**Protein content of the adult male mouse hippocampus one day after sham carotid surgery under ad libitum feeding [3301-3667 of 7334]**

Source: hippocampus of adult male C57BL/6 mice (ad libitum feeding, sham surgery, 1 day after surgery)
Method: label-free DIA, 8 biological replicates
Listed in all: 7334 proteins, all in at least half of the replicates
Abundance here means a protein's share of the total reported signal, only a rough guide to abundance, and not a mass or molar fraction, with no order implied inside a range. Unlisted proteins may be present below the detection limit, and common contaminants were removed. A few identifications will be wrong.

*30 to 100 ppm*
Gene	Protein
Ache	Acetylcholinesterase
Adgrb2	Adhesion G protein-coupled receptor B2
Aplp2	Amyloid beta precursor like protein 2
Armt1	Damage-control phosphatase ARMT1
Cdh10	Cadherin-10
Crot	Peroxisomal carnitine O-octanoyltransferase
Ctcf	Transcriptional repressor CTCF
Cyp4x1	Cytochrome P450 4X1
Dennd4b	DENN domain-containing protein 4B
Dhcr7	7-dehydrocholesterol reductase
Dhodh	Dihydroorotate dehydrogenase (quinone), mitochondrial
Dock7	Dedicator of cytokinesis protein 7
Elavl2	ELAV-like protein 2
Esyt2	Extended synaptotagmin-2
F3	Tissue factor
F8a1	40-kDa huntingtin-associated protein
Galm	Galactose mutarotase
Hax1	HCLS1-associated protein X-1
Kcnd3	A-type voltage-gated potassium channel KCND3
Larp6	La-related protein 6
Manf	Mesencephalic astrocyte-derived neurotrophic factor
Mettl7a1	Methyltransferase like 7A1
Nrbp2	Nuclear receptor-binding protein 2
Nudt9	ADP-ribose pyrophosphatase, mitochondrial
Ostf1	Osteoclast-stimulating factor 1
Plin3	Perilipin-3
Plppr1	Phospholipid phosphatase-related protein type 1
Ppm1g	Protein phosphatase 1G
Psmb8	Proteasome subunit beta type-8
Ptpmt1	Phosphatidylglycerophosphatase and protein-tyrosine phosphatase 1
Ptprf	Receptor-type tyrosine-protein phosphatase F
Qrsl1	Glutamyl-tRNA(Gln) amidotransferase subunit A, mitochondrial
Rabgef1	Rab5 GDP/GTP exchange factor
Retreg3	Reticulophagy regulator 3
Rimoc1	RAB7A-interacting MON1-CCZ1 complex subunit 1
Rmnd1	Required for meiotic nuclear division protein 1 homolog
Rps20	Small ribosomal subunit protein uS10
Rtn4rl2	Reticulon-4 receptor-like 2
Serpinb9	Leukocyte elastase inhibitor
Sorcs2	VPS10 domain-containing receptor SorCS2
Srp72	Signal recognition particle subunit SRP72
Stat1	Signal transducer and activator of transcription 1
Supt16h	FACT complex subunit SPT16
Syap1	Synapse-associated protein 1
Tamm41	Phosphatidate cytidylyltransferase, mitochondrial
Tbce	Tubulin-specific chaperone E
Tmem63b	Mechanosensitive cation channel TMEM63B
Vkorc1l1	Vitamin K epoxide reductase complex subunit 1-like protein 1
Washc5	WASH complex subunit 5
Znf207	BUB3-interacting and GLEBS motif-containing protein ZNF207

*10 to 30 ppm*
Gene name	Protein name
Aatk	Serine/threonine-protein kinase LMTK1
Abcb10	ATP-binding cassette sub-family B member 10, mitochondrial
Abhd17b	Alpha/beta hydrolase domain-containing protein 17B
Abhd17c	Alpha/beta hydrolase domain-containing protein 17C
Abhd4	(Lyso)-N-acylphosphatidylethanolamine lipase
Acbd3	Golgi resident protein GCP60
Acp2	Lysosomal acid phosphatase
Acsf3	Malonate--CoA ligase ACSF3, mitochondrial
Acsl5	Long-chain-fatty-acid--CoA ligase 5
Acvr1b	Activin receptor type-1B
Adi1	Acireductone dioxygenase
Adnp	Activity-dependent neuroprotector homeobox protein
Afg1l	AFG1-like ATPase
Akap10	A-kinase anchor protein 10, mitochondrial
Akap12	A-kinase anchor protein 12
Als2	Alsin
Amdhd2	N-acetylglucosamine-6-phosphate deacetylase
Amigo1	Amphoterin-induced protein 1
Ampd3	AMP deaminase 3
Ankrd13d	Ankyrin repeat domain-containing protein 13D
Ankrd17	Ankyrin repeat domain-containing protein 17
Ankrd29	Ankyrin repeat domain 29
Ankrd63	Ankyrin repeat domain-containing protein 63
Araf	Serine/threonine-protein kinase A-Raf
Arih1	E3 ubiquitin-protein ligase ARIH1
Armcx3	Armadillo repeat-containing X-linked protein 3
Arvcf	Splicing regulator ARVCF
Ate1	Arginyl-tRNA--protein transferase 1
Atg9a	Autophagy-related protein 9A
Atl3	Atlastin-3
Atp2c1	Calcium-transporting ATPase type 2C member 1
Atp5f1d	ATP synthase F(1) complex subunit delta, mitochondrial
Atp8a2	Phospholipid-transporting ATPase IB
AW551984	Expressed sequence AW551984
Bcat2	Branched-chain-amino-acid aminotransferase, mitochondrial
Bcl11a	BCL11 transcription factor A
Bclaf1	Bcl-2-associated transcription factor 1
Bpgm	Bisphosphoglycerate mutase
Btf3	Transcription factor BTF3
Bub3	Mitotic checkpoint protein BUB3
Bzw2	eIF5-mimic protein 1
C2cd4c	C2 calcium-dependent domain-containing protein 4C
Cab39l	Calcium-binding protein 39-like
Cacna1b	Voltage-dependent N-type calcium channel subunit alpha-1B
Cacna1c	Voltage-dependent L-type calcium channel subunit alpha-1C
Camlg	Guided entry of tail-anchored proteins factor CAMLG
Ccdc127	Coiled-coil domain-containing protein 127
Ccdc93	Coiled-coil domain-containing protein 93
Ccm2	Cerebral cavernous malformations protein 2 homolog
Cd38	ADP-ribosyl cyclase/cyclic ADP-ribose hydrolase 1
Cdkl5	Cyclin-dependent kinase-like 5
Cfdp1	Craniofacial development protein 1
Clcn3	H(+)/Cl(-) exchange transporter 3
Clstn3	Calsyntenin-3
Cmtr1	Cap-specific mRNA (nucleoside-2'-O-)-methyltransferase 1
Cope	Coatomer subunit epsilon
Coq10a	Coenzyme Q10A
Cpne3	Copine-3
Cpsf3	Cleavage and polyadenylation specificity factor subunit 3
Cr1l	Complement component receptor 1-like protein
Cth	Cystathionine gamma-lyase
Ctsa	Lysosomal protective protein
Ctss	Cathepsin S
Ctu1	Cytoplasmic tRNA 2-thiolation protein 1
Custos	Protein CUSTOS
Cx3cl1	Fractalkine
Cyth1	Cytohesin-1
Dab1	Disabled homolog 1
Dap3	Small ribosomal subunit protein mS29
Ddhd1	Phospholipase DDHD1
Ddn	Dendrin
Ddx46	Probable ATP-dependent RNA helicase DDX46
Dennd11	DENN domain-containing protein 11
Dglucy	D-glutamate cyclase, mitochondrial
Diaph2	Protein diaphanous homolog 2
Dmxl1	DmX-like protein 1
Dnajb2	DnaJ homolog subfamily B member 2
Dnajc30	DnaJ homolog subfamily C member 30, mitochondrial
Dnajc8	DnaJ homolog subfamily C member 8
Dock5	Dedicator of cytokinesis protein 5
Dpp8	Dipeptidyl peptidase 8
Dut	Deoxyuridine 5'-triphosphate nucleotidohydrolase
Edil3	EGF-like repeat and discoidin I-like domain-containing protein 3
Eif2b5	Translation initiation factor eIF2B subunit epsilon
Elfn1	Protein ELFN1
Emc2	ER membrane protein complex subunit 2
Eml4	Echinoderm microtubule-associated protein-like 4
Emsy	BRCA2-interacting transcriptional repressor EMSY
Eny2	Transcription and mRNA export factor ENY2
Eps8	Epidermal growth factor receptor kinase substrate 8
Erbin	Erbin
Erc1	ELKS/Rab6-interacting/CAST family member 1
Fam171b	Protein FAM171B
Fam234b	Protein FAM234B
Fam98a	Protein FAM98A
Far1	Fatty acyl-CoA reductase 1
Fga	Fibrinogen alpha chain
Fgb	Fibrinogen beta chain
Fhip1b	FHF complex subunit HOOK-interacting protein 1B
Fibp	Acidic fibroblast growth factor intracellular-binding protein
Fip1l1	Pre-mRNA 3'-end-processing factor FIP1
Fnbp1l	Formin-binding protein 1-like
Fntb	Protein farnesyltransferase subunit beta
Fsd1l	FSD1-like protein
Fubp3	Far upstream element (FUSE) binding protein 3
G6pc3	Glucose-6-phosphatase 3
Garem1	GRB2-associated and regulator of MAPK protein
Gatm	Glycine amidinotransferase, mitochondrial
Ggt1	Glutathione hydrolase 1 proenzyme
Gmpr2	GMP reductase 2
Gprc5b	G-protein coupled receptor family C group 5 member B
Gpt2	Alanine aminotransferase 2
Grid1	Glutamate receptor ionotropic, delta-1
Gstm4	Glutathione S-transferase Mu 4
H2ac4/H2ac6/H2ac7/…	Histone H2A type 1-B
Haghl	Hydroxyacylglutathione hydrolase-like protein
Hbs1l	HBS1-like protein
Hddc2	5'-deoxynucleotidase HDDC2
Higd1a	HIG1 domain family member 1A, mitochondrial
Hmgn5	High mobility group nucleosome-binding domain-containing protein 5
Hsdl2	Hydroxysteroid dehydrogenase-like protein 2
Igsf9b	Protein turtle homolog B
Iqcb1	IQ calmodulin-binding motif-containing protein 1
Jakmip3	Janus kinase and microtubule-interacting protein 3
Jph3	Junctophilin-3
Jph4	Junctophilin-4
Katnb1	Katanin p80 WD40 repeat-containing subunit B1
Kcna6	Potassium voltage-gated channel subfamily A member 6
Kcnb1	Potassium voltage-gated channel subfamily B member 1
Kyat1	Kynurenine--oxoglutarate transaminase 1
Lamtor4	Ragulator complex protein LAMTOR4
Lars2	Probable leucine--tRNA ligase, mitochondrial
Lclat1	Lysocardiolipin acyltransferase 1
Limch1	LIM and calponin homology domains-containing protein 1
Lipe	Hormone-sensitive lipase
Lmbrd2	G-protein coupled receptor-associated protein LMBRD2
Lyrm7	Complex III assembly factor LYRM7
Mapkapk5	MAP kinase-activated protein kinase 5
Mcee	Methylmalonyl-CoA epimerase, mitochondrial
Miga2	Mitoguardin 2
Mix23	Protein MIX23
Mlst8	Target of rapamycin complex subunit LST8
Mob1b	MOB kinase activator 1B
Mocs3	Adenylyltransferase and sulfurtransferase MOCS3
Mrpl15	Large ribosomal subunit protein uL15m
Mrpl22	Large ribosomal subunit protein uL22m
Mrpl24	Large ribosomal subunit protein uL24m
Mrpl37	Large ribosomal subunit protein mL37
Mrpl41	Large ribosomal subunit protein mL41
Mrpl46	Large ribosomal subunit protein mL46
Mrpl9	Large ribosomal subunit protein bL9m
Mrps14	Small ribosomal subunit protein uS14m
Mrps2	Small ribosomal subunit protein uS2m
Mrps21	Small ribosomal subunit protein bS21m
Mrps28	Small ribosomal subunit protein bS1m
Mta1	Metastasis-associated protein MTA1
Mvk	Mevalonate kinase
Myl9	Myosin regulatory light polypeptide 9
Myo1c	Unconventional myosin-Ic
Naaa	N-acylethanolamine-hydrolyzing acid amidase
Naprt	Nicotinate phosphoribosyltransferase
Ndufaf1	Complex I intermediate-associated protein 30, mitochondrial
Ndufaf3	NADH dehydrogenase [ubiquinone] 1 alpha subcomplex assembly factor 3
Necap2	Adaptin ear-binding coat-associated protein 2
Nhsl2	NHS-like protein 2
Nipbl	Nipped-B-like protein
Nol7	U3 small nucleolar RNA-associated protein NOL7
Npc1	NPC intracellular cholesterol transporter 1
Nqo2	Ribosyldihydronicotinamide dehydrogenase [quinone]
Nrip2	Nuclear receptor-interacting protein 2
Nrp2	Neuropilin-2
Nsun2	RNA cytosine C(5)-methyltransferase NSUN2
Nt5c3b	7-methylguanosine phosphate-specific 5'-nucleotidase
Ntng1	Netrin-G1
Nudt16l1	Tudor-interacting repair regulator protein
Numb	Protein numb homolog
Nup214	Nuclear pore complex protein Nup214
Nup93	Nuclear pore complex protein Nup93
Olfm2	Noelin-2
Pacs2	Phosphofurin acidic cluster sorting protein 2
Pacsin3	Protein kinase C and casein kinase II substrate protein 3
Palmd	Palmdelphin
Paox	Peroxisomal N(1)-acetyl-spermine/spermidine oxidase
Pcbd1	Pterin-4-alpha-carbinolamine dehydratase
Pdcl	Phosducin-like protein
Pde12	2',5'-phosphodiesterase 12
Pdlim1	PDZ and LIM domain protein 1
Pex5	Peroxisomal targeting signal 1 receptor
Pgap1	GPI inositol-deacylase
Phospho1	Phosphoethanolamine/phosphocholine phosphatase
Pip4p1	Type 1 phosphatidylinositol 4,5-bisphosphate 4-phosphatase
Pip5k1a	Phosphatidylinositol 4-phosphate 5-kinase type-1 alpha
Pitpnb	Phosphatidylinositol transfer protein beta isoform
Plbd2	Putative phospholipase B-like 2
Plekhb1	Pleckstrin homology domain-containing family B member 1
Plk2	Serine/threonine-protein kinase PLK2
Plpp6	Polyisoprenoid diphosphate/phosphate phosphohydrolase PLPP6
Pnkd	Probable thioesterase PNKD
Polr2b	DNA-directed RNA polymerase II subunit RPB2
Pomgnt2	Protein O-linked-mannose beta-1,4-N-acetylglucosaminyltransferase 2
Pon2	Serum paraoxonase/arylesterase 2
Ppfia4	Liprin-alpha 4
Ppip5k1	Inositol hexakisphosphate and diphosphoinositol-pentakisphosphate kinase 1
Ppp4c	Serine/threonine-protein phosphatase 4 catalytic subunit
Prex2	Phosphatidylinositol 3,4,5-trisphosphate-dependent Rac exchanger 2 protein
Prkcd	Protein kinase C delta type
Prpf4	U4/U6 small nuclear ribonucleoprotein Prp4
Prpf40a	Pre-mRNA-processing factor 40 homolog A
Prpf6	Pre-mRNA-processing factor 6
Prrc2c	Protein PRRC2C
Ptdss2	Phosphatidylserine synthase 2
Ptprj	Receptor-type tyrosine-protein phosphatase eta
Pygl	Glycogen phosphorylase, liver form
Rab27a	Ras-related protein Rab-27A
Rab33a	Ras-related protein Rab-33A
Rabggtb	Geranylgeranyl transferase type-2 subunit beta
Ralyl	RNA-binding Raly-like protein
Rapgefl1	Rap guanine nucleotide exchange factor-like 1
Rars2	Probable arginine--tRNA ligase, mitochondrial
Rasgrp1	RAS guanyl-releasing protein 1
Rdh11	Retinol dehydrogenase 11
Rftn1	Raftlin
Rgp1	RAB6A-GEF complex partner protein 2
Rgs10	Regulator of G-protein signaling 10
Rgs12	Regulator of G-protein signaling 12
Rnf11	RING finger protein 11
Rp2	Protein XRP2
Rprd1a	Regulation of nuclear pre-mRNA domain-containing protein 1A
Rprd1b	Regulation of nuclear pre-mRNA domain-containing protein 1B
Rps6ka5	Ribosomal protein S6 kinase alpha-5
S100a13	Protein S100-A13
S100a16	Protein S100-A16
Samd4b	Protein Smaug homolog 2
Samhd1	Deoxynucleoside triphosphate triphosphohydrolase SAMHD1
Scn1a	Sodium channel protein type 1 subunit alpha
Sec14l1	SEC14-like protein 1
Seh1l	Nucleoporin SEH1
Selenof	Selenoprotein F
Sema4b	Semaphorin-4B
Sestd1	SEC14 domain and spectrin repeat-containing protein 1
Setd3	Actin-histidine N-methyltransferase
Sf3a1	Splicing factor 3A subunit 1
Shc3	SHC-transforming protein 3
Shoc2	Leucine-rich repeat protein SHOC-2
Slc12a9	Solute carrier family 12 member 9
Slc4a1	Band 3 anion transport protein
Slc4a7	Sodium bicarbonate cotransporter 3
Slc8a3	Sodium/calcium exchanger 3
Slit1	Slit homolog 1 protein
Smarca2	SWI/SNF-related matrix-associated actin-dependent regulator of chromatin subfamily A member 2
Sncg	Gamma-synuclein
Snrnp40	U5 small nuclear ribonucleoprotein 40 kDa protein
Snrpc	U1 small nuclear ribonucleoprotein C
Spata2l	Spermatogenesis-associated protein 2-like protein
Srpra	Signal recognition particle receptor subunit alpha
Stk25	Serine/threonine-protein kinase 25
Strbp	Spermatid perinuclear RNA-binding protein
Stx4	Syntaxin-4
Stx8	Syntaxin-8
Svop	Synaptic vesicle 2-related protein
Tacc1	Transforming acidic coiled-coil-containing protein 1
Taco1	Translational activator of cytochrome c oxidase 1
Tamalin	General receptor for phosphoinositides 1-associated scaffold protein
Tbc1d5	TBC1 domain family member 5
Tbc1d9b	TBC1 domain family member 9B
Tenm3	Teneurin-3
Tgfbrap1	Transforming growth factor-beta receptor-associated protein 1
Them6	Protein THEM6
Thrap3	Thyroid hormone receptor-associated protein 3
Thtpa	Thiamine-triphosphatase
Tiam1	Rho guanine nucleotide exchange factor TIAM1
Tmed2	Transmembrane emp24 domain-containing protein 2
Tmem167a	Protein kish-A
Tmem259	Membralin
Tmem38a	Trimeric intracellular cation channel type A
Tmem87a	Transmembrane protein 87A
Tnfaip8l3	Tumor necrosis factor alpha-induced protein 8-like protein 3
Tor1aip1	Torsin-1A-interacting protein 1
Tpr	Nucleoprotein TPR
Traf3	TNF receptor-associated factor 3
Trappc14	Trafficking protein particle complex subunit 14
Trpv2	Transient receptor potential cation channel subfamily V member 2
Ttr	Transthyretin
Tubgcp2	Gamma-tubulin complex component 2
Tubgcp3	Gamma-tubulin complex component 3
Tusc3	Dolichyl-diphosphooligosaccharide--protein glycosyltransferase subunit TUSC3
Ube2q1	Ubiquitin-conjugating enzyme E2 Q1
Ube3c	Ubiquitin-protein ligase E3C
Ube4a	Ubiquitin conjugation factor E4 A
Ublcp1	Ubiquitin-like domain-containing CTD phosphatase 1
Ubxn4	UBX domain-containing protein 4
Uck1	Uridine-cytidine kinase 1
Unc119b	Protein unc-119 homolog B
Upf2	Regulator of nonsense transcripts 2
Uqcc1	Ubiquinol-cytochrome c reductase complex assembly factor 1
Uqcc2	Ubiquinol-cytochrome c reductase complex assembly factor 2
Uqcr11	Cytochrome b-c1 complex subunit 10
Usp19	Ubiquitin carboxyl-terminal hydrolase 19
Usp31	Ubiquitin specific peptidase 31
Utrn	Utrophin
Uvrag	UV radiation resistance-associated protein
Vipas39	Spermatogenesis-defective protein 39 homolog
Vps33a	Vacuolar protein sorting-associated protein 33A
Vps35l	VPS35 endosomal protein-sorting factor-like
Vps8	Vacuolar protein sorting-associated protein 8 homolog
Vti1a	Vesicle transport through interaction with t-SNAREs homolog 1A
Wasf2	Actin-binding protein WASF2
Wdr59	GATOR2 complex protein WDR59
Wnk1	Serine/threonine-protein kinase WNK1
Wrnip1	ATPase WRNIP1
Ybx1	Y-box-binding protein 1
Yme1l1	ATP-dependent zinc metalloprotease YME1L1
Yrdc	Threonylcarbamoyl-AMP synthase
Ythdf1	YTH domain-containing family protein 1
Zdhhc5	Palmitoyltransferase ZDHHC5
Zranb2	Zinc finger Ran-binding domain-containing protein 2
Zyx	Zyxin